**Plcb4 – 1-phosphatidylinositol 4,5-bisphosphate phosphodiesterase beta-4 in Rattus norvegicus**

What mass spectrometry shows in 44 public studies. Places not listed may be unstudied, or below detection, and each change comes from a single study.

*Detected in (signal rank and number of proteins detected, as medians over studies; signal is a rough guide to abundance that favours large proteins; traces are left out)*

  neurointermediate lobe of pituitary  no. 280 of 7400 (2 studies, 170 to 390)
  cerebellum molecular layer  no. 470 of 5100 (1 study)
  muscle  no. 490 of 1400 (1 study)
  frontal cortex  no. 1100 of 6700 (1 study)
  submandibular gland  no. 940 of 4700 (1 study)
  left ventricle  no. 1100 of 5400 (1 study)
  right ventricle  no. 1100 of 5300 (1 study)
  left atrium  no. 1200 of 5600 (1 study)
  right atrium  no. 1200 of 5700 (1 study)
  lateral septum  no. 1000 of 3800 (1 study)
  cerebellar white matter  no. 1200 of 4900 (1 study)
  prostate  no. 1200 of 3900 (1 study)
  cardiomyocytes  no. 1500 of 5500 (1 study)
  lung  no. 1500 of 5100 (3 studies, 1500 to 2400)
  cultured neuronal cells  no. 1700 of 6300 (1 study)
  spinal cord  no. 1700 of 6200 (3 studies, 1500 to 3800)
  nucleus accumbens  no. 1900 of 5900 (2 studies, 1100 to 2600)
  skeletal muscle  no. 1000 of 1700 (1 study)
  heart ventricle  no. 1200 of 2100 (1 study)
  heart left ventricle  no. 1600 of 3600 (2 studies, 850 to 2300)
  bone marrow mesenchymal stromal cells  no. 2500 of 7300 (1 study)
  medial prefrontal cortex  no. 2000 of 4500 (1 study)
  INS-1 cells  no. 2300 of 5000 (1 study)
  INS-1E cells  no. 3200 of 10000 (1 study)
  brain  no. 1900 of 3300 (5 studies, 1300 to 2300)
  heart  no. 2300 of 4600 (5 studies, 650 to 2900)
  INS-1 832/13 cells  no. 2000 of 3200 (1 study)
  primitive heart tube  no. 3100 of 7100 (1 study)
  medial amygdala  no. 2500 of 4500 (1 study)
  hippocampus  no. 2700 of 4400 (5 studies, 1400 to 2900)
  atrial cardiomyocytes  no. 2900 of 4400 (1 study)

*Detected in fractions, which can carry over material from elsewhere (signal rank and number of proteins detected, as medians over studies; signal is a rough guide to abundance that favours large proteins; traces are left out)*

  PC12 cells, culture medium  no. 530 of 1900 (1 study)
  frontal cortex, synaptosomes  no. 1200 of 6700 (1 study)
  INS-1E cells, membranes  no. 1600 of 9300 (1 study)

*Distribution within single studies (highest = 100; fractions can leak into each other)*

  skeletal muscle 100, brain 24, lung 23, heart 16, down to kidney 3
  fractions of INS-1E cells: membranes 100, whole 40, cytoplasm 30, nucleus 3

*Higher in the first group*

  membrane-enriched fraction of rat L6 myoblast cell line differentiated into myotubes | 3 days of differentiation vs undifferentiated myoblasts | 2× (n=3)

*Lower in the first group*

  neonatal rat ventricular myocytes in culture | Tbx18 transduction vs GFP transduction | 1.4× (n=5)
  rat PC12 cells (total cell lysate) | ATG5 knockout vs wild type | 1.9× (n=3)

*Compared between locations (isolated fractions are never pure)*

  Rattus norvegicus INS-1E cells | cytoplasm vs total lysate | 2× lower (n=3)
  Rattus norvegicus INS-1E cells | membrane fraction vs total lysate | 2× higher (n=3)
  Rattus norvegicus INS-1E cells | nucleus vs total lysate | 11× lower (n=3)
  Rattus norvegicus | kidney vs lung | 6.5× lower (n=8, technical repeats)
  Rattus norvegicus | lung vs kidney | 3.2× higher (n=4)